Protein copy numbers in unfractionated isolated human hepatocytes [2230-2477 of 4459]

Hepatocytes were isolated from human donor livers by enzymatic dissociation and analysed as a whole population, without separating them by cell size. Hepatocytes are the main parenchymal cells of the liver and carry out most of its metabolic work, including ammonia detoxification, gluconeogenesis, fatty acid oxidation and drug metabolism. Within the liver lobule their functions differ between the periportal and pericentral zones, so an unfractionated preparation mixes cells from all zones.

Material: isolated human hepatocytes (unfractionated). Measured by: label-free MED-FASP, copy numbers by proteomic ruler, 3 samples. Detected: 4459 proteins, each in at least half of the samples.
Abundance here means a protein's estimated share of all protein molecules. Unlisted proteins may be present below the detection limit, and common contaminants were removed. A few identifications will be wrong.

GOLIM4: 17 ppm; UCHL5: 17 ppm; DHRSX: 17 ppm; MRPS15: 17 ppm; COMMD3: 17 ppm; TMX2: 17 ppm; RO60: 17 ppm; IPO4: 17 ppm; NTPCR: 17 ppm.
PAXX: 17 ppm; NUDT9: 17 ppm; UBA6: 17 ppm; C9: 17 ppm; ENDOG: 17 ppm; LAMTOR1: 17 ppm; LETMD1: 17 ppm; TMEM177: 17 ppm; CHCHD6: 17 ppm.
CPVL: 17 ppm; KPNA3: 17 ppm; COPS5: 17 ppm; NUP210: 17 ppm; LSM14A: 17 ppm; ACSL3: 17 ppm; TMEM11: 17 ppm; CYP2J2: 17 ppm; FSCN1: 17 ppm.
DPY30: 17 ppm; FARSA: 17 ppm; DAZAP1: 17 ppm; RAB5IF: 17 ppm; PCNA: 16 ppm; SNAP29: 16 ppm; IST1: 16 ppm; SYVN1: 16 ppm; RPA1: 16 ppm.
NDUFAF4: 16 ppm; PPM1F: 16 ppm; LMNB2: 16 ppm; GATC: 16 ppm; BLMH: 16 ppm; ABHD15: 16 ppm; NAPG: 16 ppm; APOB: 16 ppm; PAK2: 16 ppm.
SLC67A1: 16 ppm; PHLDB2: 16 ppm; PRPF8: 16 ppm; CLRN3: 16 ppm; ACAD8: 16 ppm; CLPB: 16 ppm; SNRNP200: 16 ppm; CAPN5: 16 ppm; SNX1: 16 ppm.
LSM4: 16 ppm; MRPS14: 16 ppm; FAM210B: 16 ppm; C1S: 16 ppm; ACOT4: 16 ppm; MT-CYB: 16 ppm; STX5: 16 ppm; NUDT19: 16 ppm; ORMDL2/ORMDL1: 16 ppm.
UPF1: 16 ppm; TMEM192: 16 ppm; OARD1: 16 ppm; TBRG4: 16 ppm; TTPAL: 16 ppm; C6orf120: 16 ppm; CPQ: 16 ppm; PTPRF: 15 ppm; CIAO1: 15 ppm.
NAP1L1: 15 ppm; TATDN1: 15 ppm; TNPO1: 15 ppm; CAPRIN1: 15 ppm; MRPL22: 15 ppm; SNX12: 15 ppm; CEPT1: 15 ppm; RAPH1: 15 ppm; ACTR1B: 15 ppm.
UBE2Z: 15 ppm; MRPS25: 15 ppm; SDHAF4: 15 ppm; XRN2: 15 ppm; AUP1: 15 ppm; GSDMD: 15 ppm; SF3B6: 15 ppm; PYURF: 15 ppm; RAB17: 15 ppm.
ALKBH7: 15 ppm; SLC35D1: 15 ppm; PTDSS1: 15 ppm; PPP6C: 15 ppm; LGMN: 15 ppm; ENOPH1: 15 ppm; RBX1: 15 ppm; UQCC2: 15 ppm; SFT2D3: 15 ppm.
CFHR3: 15 ppm; PDXDC1: 15 ppm; COMMD2: 15 ppm; UBE2V1: 15 ppm; LARS1: 15 ppm; WDR77: 15 ppm; PPP2R2A: 15 ppm; AQP9: 15 ppm; SH3BGRL: 15 ppm.
EMC1: 15 ppm; CTSL: 15 ppm; SAFB: 15 ppm; MRPL50: 15 ppm; MTRES1: 15 ppm; MRPL41: 14 ppm; MYO1D: 14 ppm; CXADR: 14 ppm; MYLK: 14 ppm.
DDX5: 14 ppm; CFB: 14 ppm; MRPS10: 14 ppm; CLNS1A: 14 ppm; CLMN: 14 ppm; GALNT2: 14 ppm; TMEM222: 14 ppm; XPO7: 14 ppm; ACOT12: 14 ppm.
PDE12: 14 ppm; SLC25A46: 14 ppm; PTPN9: 14 ppm; VBP1: 14 ppm; FAM98B: 14 ppm; CD47: 14 ppm; DOLPP1: 14 ppm; PTGFRN: 14 ppm; LAD1: 14 ppm.
F12: 14 ppm; TBC1D17: 14 ppm; GFM2: 14 ppm; DCTN1: 14 ppm; STAU1: 14 ppm; IGKC: 14 ppm; NFU1: 14 ppm; CUL4B: 14 ppm; ARFGAP2: 14 ppm.
SEL1L: 14 ppm; FBLL1: 14 ppm; F9: 14 ppm; FLAD1: 14 ppm; COLGALT1: 14 ppm; AGPAT5: 14 ppm; MCAT: 14 ppm; LIMS2: 14 ppm; VAMP8: 14 ppm.
TMBIM1: 14 ppm; PZP: 14 ppm; IFI30: 14 ppm; DNAJC19: 14 ppm; CPSF7: 14 ppm; PEX3: 14 ppm; FAM98C: 14 ppm; AKT2: 14 ppm; CPNE1: 14 ppm.
SKIC8: 14 ppm; MLIP: 14 ppm; CYP3A7: 14 ppm; MPDZ: 14 ppm; PARP9: 14 ppm; ITIH2: 14 ppm; CSNK2A1/CSNK2A3: 13 ppm; CCDC124: 13 ppm; MT-ND2: 13 ppm.
DNAJC5: 13 ppm; SEC62: 13 ppm; GALNS: 13 ppm; PSPC1: 13 ppm; ALCAM: 13 ppm; RPA2: 13 ppm; SFXN4: 13 ppm; MYG1: 13 ppm; ABCF1: 13 ppm.
SLC10A1: 13 ppm; RHOT2: 13 ppm; BTD: 13 ppm; RUSF1: 13 ppm; GNS: 13 ppm; HMOX1: 13 ppm; SLC35A3: 13 ppm; PRMT1: 13 ppm; GAR1: 13 ppm.
SF3A3: 13 ppm; ALG6: 13 ppm; METAP2: 13 ppm; MYD88: 13 ppm; DNAJC7: 13 ppm; YIPF3: 13 ppm; VAV2: 13 ppm; AKAP1: 13 ppm; PALMD: 13 ppm.
HNRNPUL1: 13 ppm; TRAPPC3: 13 ppm; SDF4: 13 ppm; ARFIP1: 13 ppm; BZW2: 13 ppm; GSTP1: 13 ppm; CDC5L: 13 ppm; VPS26B: 13 ppm; TSPAN8: 13 ppm.
MAN2A1: 13 ppm; PEX6: 13 ppm; TBC1D9B: 13 ppm; NUDT4: 13 ppm; HMBS: 13 ppm; CROT: 13 ppm; PLD3: 13 ppm; STX8: 13 ppm; TMEM263: 13 ppm.
C8A: 12 ppm; GTF2I: 12 ppm; STUB1: 12 ppm; DHFR: 12 ppm; BRI3BP: 12 ppm; TMEM82: 12 ppm; PDCD10: 12 ppm; IGHA1/IGHA2: 12 ppm; DPP9: 12 ppm.
IDE: 12 ppm; POLR2L: 12 ppm; ITCH: 12 ppm; PFDN1: 12 ppm; TOR1A: 12 ppm; SMS: 12 ppm; NECAP2: 12 ppm; SAA4: 12 ppm; CARS1: 12 ppm.
COMMD10: 12 ppm; PPIL3: 12 ppm; LIME1: 12 ppm; FLII: 12 ppm; RTF1: 12 ppm; IFT25: 12 ppm; MAN2C1: 12 ppm; RBM3: 12 ppm; DDX46: 12 ppm.
ALG13: 12 ppm; SLC26A1: 12 ppm; HSPBP1: 12 ppm; KPNA6: 12 ppm; MAPK14: 12 ppm.